Sus scrofa Bromodomain adjacent to zinc finger domain 2A (BAZ2A) [A0A287BM28]

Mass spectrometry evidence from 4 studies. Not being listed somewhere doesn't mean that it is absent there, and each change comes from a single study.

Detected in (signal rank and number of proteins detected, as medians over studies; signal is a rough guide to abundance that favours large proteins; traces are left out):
- pancreatic ductal organoids  #1100 of 8300 (1 study)
- granulosa cells  #2400 of 4300 (1 study)
- cecum  #2400 of 3500 (1 study)
- pituitary gland  #3800 of 6400 (1 study)